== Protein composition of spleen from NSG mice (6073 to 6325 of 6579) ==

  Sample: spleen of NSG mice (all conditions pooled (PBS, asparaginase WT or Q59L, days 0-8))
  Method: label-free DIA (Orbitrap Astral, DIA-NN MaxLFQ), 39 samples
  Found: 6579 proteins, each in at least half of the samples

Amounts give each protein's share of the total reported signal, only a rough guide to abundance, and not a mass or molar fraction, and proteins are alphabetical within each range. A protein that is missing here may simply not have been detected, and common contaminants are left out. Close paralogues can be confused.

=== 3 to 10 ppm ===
RIKEN cDNA 2410002F23 gene (2410002F23Rik) [Q3TE80]; RIKEN cDNA 2700097O09 gene (2700097O09Rik) [Q6PGK3]; ATP-binding cassette sub-family C member 10 (Abcc10) [Q8R4P9]; Tyrosine-protein kinase ABL1 (Abl1) [P00520]; Acyl-CoA synthetase short-chain family member 3, mitochondrial (Acss3) [Q14DH7]; Disintegrin and metalloproteinase domain-containing protein 23 (Adam23) [Q9R1V7]; Apoptosis-enhancing nuclease (Aen) [Q9CZI9]; Protein argonaute-3 (Ago3) [Q8CJF9]; Transcription factor Gibbin (Ahdc1) [Q6PAL7]; Retinal dehydrogenase 2 (Aldh1a2) [Q62148]; Angiomotin (Amot) [Q8VHG2]; Protein angel homolog 2 (Angel2) [Q8K1C0]; AP-5 complex subunit zeta-1 (Ap5z1) [Q3U829]; Amyloid-beta A4 precursor protein-binding family A member 3 (Apba3) [O88888]; Arfaptin-2 (Arfip2) [Q8K221]; Rho guanine nucleotide exchange factor 10-like protein (Arhgef10l) [A2AWP8]; AT-rich interactive domain-containing protein 4A (Arid4a) [F8VPQ2].
Protein ARK2N (Ark2n) [Q8BH50]; Aryl hydrocarbon receptor nuclear translocator (Arnt) [P53762]; Ecto-ADP-ribosyltransferase 4 (Art4) [Q9CRA0]; Ankyrin repeat and SOCS box protein 1 (Asb1) [Q9WV74]; Abnormal spindle-like microcephaly-associated protein homolog (Aspm) [Q8CJ27]; ATPase family AAA domain-containing protein 5 (Atad5) [Q4QY64]; Autophagy-related protein 13 (Atg13) [Q91YI1]; Atrophin-1 (Atn1) [O35126]; Baculoviral IAP repeat-containing protein 2 (Birc2) [Q62210]; RecQ-like DNA helicase BLM (Blm) [O88700]; Biogenesis of lysosome-related organelles complex 1 subunit 5 (Bloc1s5) [Q8R015]; Bone morphogenetic protein receptor type-2 (Bmpr2) [O35607]; Breast cancer type 1 susceptibility protein homolog (Brca1) [P48754]; BTB/POZ domain-containing protein 9 (Btbd9) [Q8C726]; Glycoprotein-N-acetylgalactosamine 3-beta-galactosyltransferase 1 (C1galt1) [Q9JJ06]; Guanine nucleotide exchange factor C9orf72 homolog (C9orf72) [Q6DFW0]; Coiled-coil domain containing 71 like (Ccdc71l) [E9Q4T4].
G1/S-specific cyclin-D3 (Ccnd3) [P30282]; Cyclin-L1 (Ccnl1) [Q52KE7]; Cadherin-2 (Cdh2) [P15116]; Chymotrypsin-like elastase family member 3B (Cela3b) [Q9CQ52]; Centromere protein H (Cenph) [Q9QYM8]; Ceramide kinase (Cerk) [Q8K4Q7]; Cilia- and flagella-associated protein 418 (Cfap418) [Q3UJP5]; MICOS complex subunit Mic25 (Chchd6) [Q91VN4]; Carbohydrate sulfotransferase 12 (Chst12) [Q99LL3]; Cyclin-dependent kinases regulatory subunit 1 (Cks1b) [P61025]; C-Maf-inducing protein (Cmip) [Q9D486]; Protein CMSS1 (Cmss1) [Q9CZT6]; Coatomer subunit zeta-2 (Copz2) [Q9JHH9]; Cytochrome c oxidase assembly protein COX16 homolog, mitochondrial (Cox16) [Q9CR63]; Copine-8 (Cpne8) [Q9DC53]; Serine/threonine-protein phosphatase CPPED1 (Cpped1) [Q8BFS6]; Dihydropyrimidinase-related protein 1 (Crmp1) [P97427].
D-ribitol-5-phosphate cytidylyltransferase (Crppa) [Q5RJG7]; CREB-regulated transcription coactivator 1 (Crtc1) [Q68ED7]; CTD small phosphatase-like protein 2 (Ctdspl2) [Q8BG15]; Dipeptidyl peptidase 1 (Ctsc) [P97821]; CUE domain-containing protein 2 (Cuedc2) [Q9CXX9]; DAZ-associated protein 1 (Dazap1) [Q9JII5]; ATP-dependent DNA helicase DDX31 (Ddx31) [Q6NZQ2]; ATP-dependent RNA helicase DDX54 (Ddx54) [Q8K4L0]; ATP-dependent RNA helicase DDX55 (Ddx55) [Q6ZPL9]; Auxilin (Dnajc6) [Q80TZ3]; Deoxyribonuclease-1-like 1 (Dnase1l1) [Q9D7J6]; Deoxyribonuclease gamma (Dnase1l3) [O55070]; Dynamin-binding protein (Dnmbp) [Q6TXD4]; Dual specificity protein phosphatase 22 (Dusp22) [Q99N11]; Probable RNA-binding protein EIF1AD (Eif1ad) [Q3THJ3]; ETS-related transcription factor Elf-1 (Elf1) [Q60775]; Elongin-A (Eloa) [Q8CB77].
Enhancer of polycomb homolog 1 (Epc1) [Q8C9X6]; Ephrin type-B receptor 3 (Ephb3) [P54754]; Ethanolamine kinase 1 (Etnk1) [Q9D4V0]; Exostosin-like 3 (Extl3) [Q9WVL6]; Protein FAM210A (Fam210a) [Q8BGY7]; Protein FAM234B (Fam234b) [Q8BYI8]; FERM, ARHGEF and pleckstrin domain-containing protein 2 (Farp2) [Q91VS8]; Fizzy-related protein homolog (Fzr1) [Q9R1K5]; Polypeptide N-acetylgalactosaminyltransferase 4 (Galnt4) [O08832]; GRB2-associated and regulator of MAPK protein (Garem1) [Q3UFT3]; Non-lysosomal glucosylceramidase (Gba2) [Q69ZF3]; mRNA export factor GLE1 (Gle1) [Q8R322]; Glycosyltransferase 8 domain-containing protein 1 (Glt8d1) [Q6NSU3]; GON-4-like protein (Gon4l) [Q9DB00]; GPALPP motifs-containing protein 1 (Gpalpp1) [Q69ZC8]; Golgi pH regulator (Gpr89) [Q8BS95]; GRB2-related adaptor protein 2 (Grap2) [O89100].
General transcription factor IIH subunit 4 (Gtf2h4) [O70422]; HAUS augmin-like complex, subunit 6 (Haus6) [Q6NV99]; HCLS1-associated protein X-1 (Hax1) [O35387]; Histone deacetylase 4 (Hdac4) [Q6NZM9]; Histone deacetylase 7 (Hdac7) [Q8C2B3]; SWI/SNF-related matrix-associated actin-dependent regulator of chromatin subfamily E member 1-related (Hmg20b) [Q9Z104]; High mobility group protein HMG-I/HMG-Y (Hmga1) [P17095]; BLOC-2 complex member HPS5 (Hps5) [P59438]; ICOS ligand (Icoslg) [Q9JHJ8]; Interferon gamma receptor 1 (Ifngr1) [P15261]; Inner centromere protein (Incenp) [Q9WU62]; Inositol polyphosphate multikinase (Ipmk) [Q7TT16]; Importin-13 (Ipo13) [Q8K0C1]; Inositol-trisphosphate 3-kinase C (Itpkc) [Q7TS72]; Inositol 1,4,5-trisphosphate receptor-interacting protein (Itprip) [Q3TNL8]; Probable JmjC domain-containing histone demethylation protein 2C (Jmjd1c) [Q69ZK6]; Histone acetyltransferase KAT8 (Kat8) [Q9D1P2].
Kelch repeat and BTB domain-containing protein 8 (Kbtbd8) [Q3UQV5]; Lysine-specific demethylase 5C (Kdm5c) [P41230]; Kinesin-like protein KIF21A (Kif21a) [Q9QXL2]; Histone-lysine N-methyltransferase 2B (Kmt2b) [O08550]; Leukocyte receptor cluster member 8 homolog (Leng8) [Q8CBY3]; Lipoprotein lipase (Lpl) [P11152]; Lanosterol synthase (Lss) [Q8BLN5]; Latent-transforming growth factor beta-binding protein 2 (Ltbp2) [O08999]; Lysosomal-trafficking regulator (Lyst) [P97412]; Melanoma-associated antigen D1 (Maged2) [Q9ER67]; Membrane-associated guanylate kinase, WW and PDZ domain-containing protein 1 (Magi1) [Q6RHR9]; Protein MAK16 homolog (Mak16) [Q8BGS0]; Mitogen-activated protein kinase kinase kinase 11 (Map3k11) [Q80XI6]; Mitogen-activated protein kinase kinase kinase kinase 2 (Map4k2) [Q61161]; Mitogen-activated protein kinase 8 (Mapk8) [Q91Y86]; Guanine nucleotide exchange factor DBS (Mcf2l) [Q64096]; Corrinoid adenosyltransferase MMAB (Mmab) [Q9D273].
Multiple myeloma tumor-associated protein 2 homolog (Mmtag2) [Q99LX5]; Molybdopterin synthase catalytic subunit (Mocs2) [Q9Z223]; rRNA methyltransferase 3, mitochondrial (Mrm3) [Q5ND52]; Small ribosomal subunit protein uS14m (Mrps14) [Q9CR88]; Multivesicular body subunit 12A (Mvb12a) [Q78HU3]; NEDD4-binding protein 2-like 2 (N4bp2) [F8VQG7]; N-alpha-acetyltransferase 80 (Naa80) [Q9R123]; Glutamine-dependent NAD(+) synthetase (Nadsyn1) [Q711T7]; Nuclear receptor coactivator 1 (Ncoa1) [P70365]; Neuroguidin (Ngdn) [Q9DB96]; Neugrin (Ngrn) [Q99KS2]; NLR family CARD domain-containing protein 4 (Nlrc4) [Q3UP24]; Carboxyl-terminal PDZ ligand of neuronal nitric oxide synthase protein (Nos1ap) [Q9D3A8]; Neurogenic locus notch homolog protein 2 (Notch2) [O35516]; Ribosome biogenesis protein NSA2 homolog (Nsa2) [Q9CR47]; Non-structural maintenance of chromosomes element 4 (Nsmce4a) [G3XA30]; 2'-5'-oligoadenylate synthase-like protein 1 (Oasl1) [Q8VI94].
Opioid growth factor receptor-like protein 1 (Ogfrl1) [Q8VE52]; Origin recognition complex subunit 2 (Orc2) [Q60862]; Origin recognition complex subunit 5 (Orc5) [Q9WUV0]; Palmdelphin (Palmd) [Q9JHU2]; Pantothenate kinase 1 (Pank1) [Q8K4K6]; Partitioning defective 3 homolog B (Pard3b) [Q9CSB4]; [Pyruvate dehydrogenase [acetyl-transferring]]-phosphatase 2, mitochondrial (Pdp2) [Q504M2]; Pyroglutamyl-peptidase 1 (Pgpep1) [Q9ESW8]; Phosphatase and actin regulator (Phactr2) [B1AVP0]; Polyhomeotic-like protein 3 (Phc3) [Q8CHP6]; PHD finger protein 12 (Phf12) [Q5SPL2]; PHD finger protein 23 (Phf23) [Q8BSN5]; Histone lysine demethylase PHF8 (Phf8) [Q80TJ7]; Pleckstrin homology-like domain family A member 3 (Phlda3) [Q9WV95]; PH domain leucine-rich repeat-containing protein phosphatase 2 (Phlpp2) [Q8BXA7]; Phosphatidylinositol 3-kinase regulatory subunit beta (Pik3r2) [O08908]; Plakophilin-4 (Pkp4) [Q68FH0].
1-phosphatidylinositol 4,5-bisphosphate phosphodiesterase beta-1 (Plcb1) [Q9Z1B3]; Inactive phospholipase C-like protein 1 (Plcl1) [Q3USB7]; Pleckstrin homology domain-containing family G member 3 (Plekhg3) [Q4VAC9]; Polyamine-modulated factor 1 (Pmf1) [Q9CPV5]; Phosphomevalonate kinase (Pmvk) [Q9D1G2]; Arginine/serine-rich protein PNISR (Pnisr) [A2AJT4]; DNA polymerase lambda (Poll) [Q9QXE2]; DNA-directed RNA polymerase I subunit RPA43 (Polr1f) [Q78WZ7]; Proteasome maturation protein (Pomp) [Q9CQT5]; Ribonuclease P protein subunit p29 (Pop4) [Q9CR08]; Protein kinase C eta type (Prkch) [P23298]; Protein kinase C iota type (Prkci) [Q62074]; Ran-binding protein 6 (Ranbp6) [Q8BIV3]; RAS protein activator like-3 (Rasal3) [Q8C2K5]; Putative ribosome-binding factor A, mitochondrial (Rbfa) [Q6P3B9]; RNA-binding protein 12B-B (Rbm12b2) [Q66JV4]; Probable RNA-binding protein 19 (Rbm19) [Q8R3C6].
Transcription factor RelB (Relb) [Q04863]; Rapamycin-insensitive companion of mTOR (Rictor) [Q6QI06]; E3 ubiquitin-protein ligase RING1 (Ring1) [O35730]; E3 ubiquitin-protein ligase RNF170 (Rnf170) [Q8CBG9]; E3 ubiquitin-protein ligase RNF216 (Rnf216) [P58283]; RNA-binding region-containing protein 3 (Rnpc3) [Q3UZ01]; Ras-responsive element-binding protein 1 (Rreb1) [Q3UH06]; Receptor-transporting protein 4 (Rtp4) [Q9ER80]; SR-related and CTD-associated factor 4 (Scaf4) [Q7TSH6]; Semaphorin-4D (Sema4d) [O09126]; Sentrin-specific protease 7 (Senp7) [Q8BUH8]; Serpin A11 (Serpina11) [Q8CIE0]; SH2B adapter protein 2 (Sh2b2) [Q9JID9]; SH3KBP1-binding protein 1 (Shkbp1) [Q6P7W2]; Protein SHQ1 homolog (Shq1) [Q7TMX5]; Protein Shroom2 (Shroom2) [A2ALU4]; Single Ig IL-1-related receptor (Sigirr) [Q9JLZ8].
Signal-induced proliferation-associated 1-like protein 2 (Sipa1l2) [Q80TE4]; Solute carrier family 12 member 6 (Slc12a6) [Q924N4]; Mitochondrial ornithine transporter 1 (Slc25a15) [Q9WVD5]; Mitochondrial thiamine pyrophosphate carrier (Slc25a19) [Q9DAM5]; Mitochondrial glutathione transporter SLC25A40 (Slc25a40) [Q8BGP6]; Mitochondrial outer membrane protein SLC25A46 (Slc25a46) [Q9CQS4]; Sulfate anion transporter 1 (Slc26a1) [P58735]; GDP-fucose transporter 1 (Slc35c1) [Q8BLX4]; Proton-coupled amino acid transporter 1 (Slc36a1) [Q8K4D3]; Glucose-6-phosphate exchanger SLC37A2 (Slc37a2) [Q9WU81]; Nonsense-mediated mRNA decay factor SMG8 (Smg8) [Q8VE18]; U4/U6.U5 small nuclear ribonucleoprotein 27 kDa protein (Snrnp27) [Q8K194]; Sorting nexin-20 (Snx20) [Q9D2Y5]; Sorting nexin-33 (Snx33) [Q4VAA7]; Spindlin-1 (Spin1) [Q61142]; Signal peptide peptidase-like 2B (Sppl2b) [Q3TD49]; Protein SSXT (Ss18) [Q62280].
Protein phosphatase Slingshot homolog 1 (Ssh1) [Q76I79]; Alpha-N-acetylgalactosaminide alpha-2,6-sialyltransferase 2 (St6galnac2) [P70277]; Suppressor of tumorigenicity 7 protein (St7) [Q99M96]; CST complex subunit STN1 (Stn1) [Q8K2X3]; SURP and G-patch domain-containing protein 2 (Sugp2) [Q8CH09]; Formylglycine-generating enzyme (Sumf1) [Q8R0F3]; Synaptotagmin-15 (Syt15) [Q8C6N3]; SUZ RNA-binding domain-containing (Szrd1) [Q6NXN1]; Transcriptional adapter 1 (Tada1) [Q99LM9]; Transcription initiation factor TFIID subunit 5 (Taf5) [Q8C092]; Putative deoxyribonuclease TATDN3 (Tatdn3) [Q3U1C6]; Tyrosyl-DNA phosphodiesterase 2 (Tdp2) [Q9JJX7]; Angiopoietin-1 receptor (Tek) [Q02858]; Telomeric repeat-binding factor 2-interacting protein 1 (Terf2ip) [Q91VL8]; U6 snRNA (guanine-N(2))-methyltransferase THUMPD2 (Thumpd2) [Q9CZB3]; TLC domain-containing protein 1 (Tlcd1) [Q99JT6]; Transmembrane protein 176A (Tmem176a) [Q9DCS1].
DGAT1/2-independent enzyme synthesizing storage lipids (Tmem68) [Q9D850]; TNF receptor-associated factor 1 (Traf1) [P39428]; TRAF3-interacting JNK-activating modulator (Traf3ip3) [Q8C0G2]; TNF receptor-associated factor 5 (Traf5) [P70191]; TNF receptor-associated factor 6 (Traf6) [P70196]; tRNA (cytosine(38)-C(5))-methyltransferase (Trdmt1) [O55055]; Transcription intermediary factor 1-alpha (Trim24) [Q64127]; Mitochondrial tRNA-specific 2-thiouridylase 1 (Trmu) [Q9DAT5]; Trypsin-5 (Try5/Try4) [Q9QUK9]; Tubulin--tyrosine ligase (Ttl) [P38585]; Ubiquilin-4 (Ubqln4) [Q99NB8]; Unconventional prefoldin RPB5 interactor (Uri1) [Q3TLD5]; Ubiquitin carboxyl-terminal hydrolase 38 (Usp38) [Q8BW70]; Ubiquitin carboxyl-terminal hydrolase 45 (Usp45) [Q8K387]; Vacuole membrane protein 1 (Vmp1) [Q99KU0]; Vacuolar protein sorting-associated protein 72 homolog (Vps72) [Q62481]; WD repeat, SAM and U-box domain-containing protein 1 (Wdsub1) [Q9D0I6].
WW domain-containing oxidoreductase (Wwox) [Q91WL8]; Xaa-Pro aminopeptidase 3 (Xpnpep3) [B7ZMP1]; Exportin-6 (Xpo6) [Q924Z6]; Solute carrier family 53 member 1 (Xpr1) [Q9Z0U0]; YEATS domain-containing protein 4 (Yeats4) [Q9CR11]; Zinc finger and BTB domain-containing protein 7A (Zbtb7a) [O88939]; Zinc finger CCCH domain-containing protein 13 (Zc3h13) [E9Q784]; Zinc finger C3HC-type protein 1 (Zc3hc1) [Q80YV2]; Protein zer-1 homolog (Zer1) [Q80ZJ6]; AN1-type zinc finger protein 2B (Zfand2b) [Q91X58]; Zinc fingers and homeoboxes protein 2 (Zhx2) [Q8C0C0]; Zinc finger matrin-type protein 2 (Zmat2) [Q9CPW7]; Zinc finger protein 346 (Znf346) [Q9R0B7]; Zinc finger protein 385A (Znf385a) [Q8VD12]; Zinc finger protein 687 (Znf687) [Q9D2D7].